== MAD2L1-binding protein (MAD2L1BP) in Homo sapiens ==

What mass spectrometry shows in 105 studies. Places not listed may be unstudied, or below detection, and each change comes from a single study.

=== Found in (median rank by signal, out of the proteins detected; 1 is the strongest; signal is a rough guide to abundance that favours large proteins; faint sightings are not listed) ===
IMR-90 cells	rank 3100 of 7500 (1 study)
HMC3 cells	rank 3300 of 8200 (1 study)
MIA PaCa-2 cells	rank 3900 of 8600 (1 study)
HEK293T cells	rank 4000 of 8500 (7 studies, 2100 to 6500)
SK-MEL-28 cells	rank 4800 of 11000 (1 study)
Flp-In T-REx 293 cells	rank 4200 of 8300 (1 study)
MEG-01 cells	rank 4000 of 7400 (1 study)
SK-N-BE(2) cells	rank 4100 of 7600 (1 study)
lymphoma cell lines	rank 4500 of 9100 (1 study)
CD4+ T cells	rank 4200 of 7700 (2 studies)
T cells	rank 3600 of 5400 (1 study)
iPSC-derived cardiomyocytes	rank 5300 of 11000 (1 study)
HCT116 cells	rank 4300 of 7200 (5 studies, 4000 to 6100)
MCF10A cells	rank 4100 of 6300 (1 study)
dermal fibroblasts	rank 4300 of 7100 (2 studies, 3700 to 4900)
HEK293 cells	rank 4800 of 8700 (7 studies, 4000 to 5500)
induced pluripotent stem cells	rank 4600 of 7900 (5 studies, 2900 to 5300)
HepG2 cells	rank 4800 of 8400 (4 studies, 3600 to 5500)
MEL202 R625G-DEG cells	rank 4700 of 7900 (1 study)
A431 cells	rank 4700 of 7900 (1 study)
THP-1 cells	rank 4100 of 5900 (1 study)
T-ALL cells	rank 4600 of 7500 (1 study)
embryoid bodies	rank 5100 of 9000 (1 study)
RKO cells	rank 4500 of 7100 (2 studies, 4300 to 4700)
SH-SY5Y cells	rank 5200 of 9400 (3 studies, 5100 to 5900)
U2OS cells	rank 5200 of 9300 (2 studies, 5200 to 5300)
LM2 cells	rank 4600 of 7400 (1 study)
HT-29 cells	rank 4900 of 8300 (2 studies, 4100 to 5800)
SW1463 cells	rank 5000 of 8600 (1 study)
SK-MEL-2 cells	rank 4900 of 8000 (1 study)
ovarian tumor	rank 5200 of 8900 (1 study)
K562 cells	rank 4600 of 7100 (7 studies, 3800 to 5200)
embryonic stem cells	rank 5300 of 9300 (2 studies, 4600 to 6000)
BT-20 cells	rank 5000 of 8100 (1 study)
GP2d cells	rank 4600 of 6700 (1 study)
THP-1 macrophages	rank 4700 of 7100 (1 study)
1BR3-hTERT cells	rank 4900 of 7400 (1 study)
PSN1 cells	rank 5300 of 8900 (1 study)
cancer cell lines	rank 4600 of 6600 (1 study)
MCF-7 cells	rank 5100 of 7800 (5 studies, 4200 to 5400)
U937 cells	rank 4900 of 7300 (1 study)
NCI-H2030 cells	rank 5200 of 7900 (1 study)
brain endothelial cells	rank 5400 of 8500 (1 study)
1321N1 cells	rank 6100 of 11000 (1 study)
MV4-11 cells	rank 5400 of 8400 (2 studies, 4300 to 6500)
iPSC-derived neuronal cells	rank 5100 of 7600 (1 study)
OPM-2 cells	rank 5300 of 8100 (1 study)
trophectoderm-like cells	rank 5600 of 8600 (1 study)
Flp-In 293 cells	rank 5300 of 7700 (1 study)
LS180 cells	rank 6400 of 11000 (1 study)
Merkel cell carcinoma xenograft tumor (Homo sapiens with Mus musculus)	rank 6400 of 11000 (1 study)
LPS141 cells	rank 5600 of 8200 (1 study)
NALM-6 cells	rank 5600 of 8100 (1 study)
Jurkat cells	rank 5700 of 8300 (2 studies, 5000 to 6400)
iPSC-derived macrophages	rank 6000 of 9100 (1 study)
PANC-1 cells	rank 5900 of 8600 (1 study)
blood outgrowth endothelial cells	rank 5800 of 8300 (1 study)
kidney endothelial cells	rank 5900 of 8500 (1 study)
aortic endothelial cells	rank 5900 of 8600 (1 study)
lung endothelial cells	rank 5900 of 8500 (1 study)
MDA-MB-468 cells	rank 6700 of 11000 (1 study)
foreskin fibroblasts	rank 6100 of 9000 (1 study)
MDA-MB-231 cells	rank 6200 of 9300 (2 studies, 6000 to 6500)
prostate cancer cells	rank 6400 of 9600 (1 study)
T-REx-293 cells	rank 6200 of 8900 (1 study)
Huh7 cells	rank 6700 of 10000 (2 studies, 6500 to 6900)
A549 cells	rank 6500 of 9300 (3 studies, 5600 to 6500)
D283 Med cells	rank 6600 of 9600 (1 study)

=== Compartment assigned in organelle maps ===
nucleus	NCI-H1975 cells, NCI-H2009 cells, HEK293 cells
nucleosol	HCC827 cells, NCI-H322 cells

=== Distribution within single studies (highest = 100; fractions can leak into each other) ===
embryonic stem cells 100, embryoid bodies 83, foreskin fibroblasts 55

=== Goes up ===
MLN4924 vs DMSO in complete medium [human HEK293T cells]: 1.9× (n=4)
elesclomol with CuCl2 vs vehicle (DMSO) [human HT-1080 fibrosarcoma cells]: 1.5× (n=3)
iPSC 201B7 vs parental dermal fibroblasts [human induced pluripotent stem cells 201B7 vs human dermal fibroblasts HDF1388 in culture]: 2.3× (n=3)
day 15 of differentiation vs day 0, wild type [human LUHMES cells differentiated towards neurons in culture]: 2.8× (n=3)

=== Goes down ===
6 Gy irradiation (48 h) vs untreated, in PBRM1 knockout cells [human 1BR3-hTERT immortalized fibroblasts]: 1.5× (n=2)
cisplatin vs dimethylformamide vehicle [human A549 lung carcinoma cells]: 1.5× (n=5)
shRPL3 with RPL3L expression vs parental RPL3-expressing cells, both with doxycycline for 8 days [human AC16 cardiomyocyte cell line cells]: 1.6× (n=3)
EBV infection (2 days) vs uninfected [primary B cells isolated from human peripheral blood and cultured]: 1.4× (n=3)
hypoxia (1% O2, 1 week) vs normoxia (21% O2) [human HEK293 wild-type cells]: 1.9× (n=3)
diclofenac vs DMSO vehicle [human HepG2 hepatoma cells]: 2.1× (n=3)
MVA infection (12 h) vs mock-infected [human HFFF-TERT telomerase-immortalised foreskin fibroblasts]: 1.6× (n=2)
MVA infection (18 h) vs mock-infected [human HFFF-TERT telomerase-immortalised foreskin fibroblasts]: 1.9× (n=2)
DMAG-17 (3 days) vs untreated [proliferative early-passage human IMR90 lung fibroblasts]: 2.1× (n=3)
serum starvation (0.01% FBS, 1 day) vs complete medium [proliferative early-passage human IMR90 lung fibroblasts]: 1.6× (n=3)
Ngn2-induced neurons (18 days) vs hiPSCs [human hiPSC-derived Ngn2-induced neurons vs human hiPSCs]: 10× (n=2)
day 21 of neuronal differentiation vs undifferentiated iPSCs [human KOLF2.1J iPSCs differentiated into neurons in culture]: 2.1× (n=5)
day 28 of neuronal differentiation vs undifferentiated iPSCs [human KOLF2.1J iPSCs differentiated into neurons in culture]: 1.9× (n=5)
HSV-1 (MOI 0.1, 5 days) vs mock infection [human iPSC-derived (KOLF2.1J) neurons differentiated for 21 days]: quantified only in mock 5 d (n=3)
day 13 of differentiation vs day 0 iPSCs [human Ff-I01 iPSCs differentiated into hepatocyte-like cells in 2D culture]: 1.6× (n=3)
day 21 of differentiation vs day 0 iPSCs [human Ff-I01 iPSCs differentiated into hepatocyte-like cells in 2D culture]: 1.8× (n=3)
chronic BRAF-inhibitor resistant vs parental, both DMSO-treated [human K029A melanoma cells]: 2.6× (n=3)
LNCaP prostate cancer cells vs benign RWPE-1 cells, both in MEM [human LNCaP prostate cancer cells vs human RWPE-1 benign prostate epithelial cells]: 2.3× (n=3)
10 nM R1881 vs ethanol vehicle [human LNCaP cells grown in charcoal-stripped serum medium]: 2.6× (n=3)
compound T (48 h) vs DMSO [human LNCaP cells]: 1.8× (n=3)
PRLX-93936 (500 nM, 10 h) vs DMSO [human PANC-1 pancreatic cancer cells]: 2.2× (n=3)
doxycycline-induced EWSR1-FLI1 knockdown vs untreated [human RD-ES Ewing sarcoma cells with doxycycline-inducible EWSR1-FLI1 shRNA]: 1.6× (n=3)
day 8 vs day 0 of neuronal induction, 2D culture [human ReNcell neural stem cells differentiated into neurons]: 1.5× (n=2)
10 µM TBBPA vs DMSO (8 days) [in vitro differentiated human SGBS adipocytes]: 1.8× (n=4)
retinoic acid in 10% FBS for 6 days vs undifferentiated [human SH-SY5Y neuroblastoma cells]: 1.8× (n=3)
retinoic acid then retinoic acid plus TPA in 10% FBS for 6 days vs undifferentiated [human SH-SY5Y neuroblastoma cells]: 2.2× (n=3)
MVA infection (4 h) vs mock-infected (4 h) [PMA-differentiated human THP-1 macrophages]: 1.4× (n=2)
PMA-differentiated M0 macrophages vs undifferentiated THP-1 monocytes [PMA-differentiated human THP-1 macrophages vs human THP-1 cells]: 2.3× (n=3)
TBXT-inhibiting DARPin D4 vs control DARPin E3_5, both with non-targeting sgRNA [human UM-Chor1 chordoma cells expressing Cas9]: 1.8× (n=3)
TBXT-inhibiting DARPin D4 vs control DARPin E3_5, both with IGFBP3 knockout [human UM-Chor1 chordoma cells expressing Cas9]: 2× (n=3)
aging vs control [human WI-38 fibroblast cells]: 1.8×

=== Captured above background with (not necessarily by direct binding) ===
TCL1A antibody pull-down vs IgG isotype control [immunoprecipitates from human chronic lymphocytic leukemia cells vs immunoprecipitates from human B-cell lysates]: quantified only in CLL TCL1A IP (n=3)
NUDT5-FLAG pull-down vs GFP-3xFLAG alone [anti-FLAG pull-downs from human HEK293T cells]: 19× (n=2)

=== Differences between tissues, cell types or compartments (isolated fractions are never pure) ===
foreskin fibroblasts vs H9 embryonic stem cells [Homo sapiens]: 1.8× lower (n=3)

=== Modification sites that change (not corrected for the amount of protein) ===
S102 phosphorylation (Q15013): vvDD-IL2 vaccinia virus infection vs mock [human PANC-1 pancreatic carcinoma cells]: 1.3× lower (n=4)
S102 phosphorylation (Q15013): DYRK1A(WT)-SFB overexpression vs parental [human RPE-1 retinal pigment epithelial cells]: 1.9× higher (n=4)
S102 phosphorylation (Q15013): kinase-dead DYRK1A(K188R)-SFB vs wild-type DYRK1A-SFB overexpression [human RPE-1 retinal pigment epithelial cells]: 2.1× lower (n=4)